Plasmodium falciparum PF3D7_0408200, Uncharacterized protein

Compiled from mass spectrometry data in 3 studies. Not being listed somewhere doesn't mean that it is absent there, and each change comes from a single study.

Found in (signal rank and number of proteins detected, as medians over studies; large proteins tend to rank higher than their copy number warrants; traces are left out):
• stage V gametocytes  #1100 of 2300 (1 study)
• gametocytes  #2500 of 4300 (1 study)
• cultured cells  #2500 of 4100 (1 study)

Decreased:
• Plasmodium falciparum parasites in cultured human red blood cells, whole cell lysate; GID2 knockout vs wild type: 1.8-fold (n=5)
• Plasmodium falciparum gametocytes in cultured human red blood cells; GD1 knockout vs wild type, day 3: 1.7-fold (n=5)
• Plasmodium falciparum gametocytes in cultured human red blood cells; GD1 knockout vs wild type, day 5: 5.2-fold (n=5)
• Plasmodium falciparum IGP2 gametocytes in cultured human red blood cells; DPL deletion vs wild type, day 6: 4.5-fold (n=4)
• Plasmodium falciparum IGP2 gametocytes in cultured human red blood cells; DPL deletion vs wild type, day 9: 5.4-fold (n=4)
• Plasmodium falciparum IGP2 gametocytes in cultured human red blood cells; DPL deletion vs wild type, day 12: 7.4-fold (n=4)

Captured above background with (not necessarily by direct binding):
• streptavidin pull-downs from Plasmodium falciparum 3D7-iGP stage III gametocytes grown in human erythrocytes; SPM3-BirA*-GFP pull-down vs parental control pull-down: 2.4-fold (n=3)